Mus musculus Igkv4-55 – Immunoglobulin kappa variable 4-55 [A0A0B4J1I9]

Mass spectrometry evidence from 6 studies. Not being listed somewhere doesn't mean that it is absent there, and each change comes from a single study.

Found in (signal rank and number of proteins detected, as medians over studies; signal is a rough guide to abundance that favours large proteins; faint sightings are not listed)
spleen — #3200 of 8500 (2 studies, 1200 to 5100)
colon — #3100 of 7500 (1 study)
heart — #3200 of 5500 (1 study)
splenic red pulp macrophages — #4100 of 6400 (1 study)
stomach — #4900 of 7700 (1 study)

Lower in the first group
wild-type Citrobacter rodentium infection vs uninfected — intestinal epithelial cells isolated from the colon of mice — 1.5× (n=2)

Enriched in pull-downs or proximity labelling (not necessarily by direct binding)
BMAL1 pull-down vs IgG control, ZT7 — chromatin immunoprecipitates from formaldehyde-crosslinked lung of C57BL/6N mice — quantified only in BMAL1 ZT7 (n=3)